# DG 20:1_22:6

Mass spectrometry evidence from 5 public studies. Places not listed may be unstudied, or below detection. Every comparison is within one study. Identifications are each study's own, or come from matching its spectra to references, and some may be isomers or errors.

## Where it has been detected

* liver (Mus musculus)  2 studies
* heart (Mus musculus)  1 study
* adrenal gland (Mus musculus)  1 study
* feces (Mus musculus)  1 study
* liver tumor (Mus musculus)  1 study

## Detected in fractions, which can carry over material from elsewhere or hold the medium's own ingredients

* skeletal muscle, mitochondria (Mus musculus)  1 study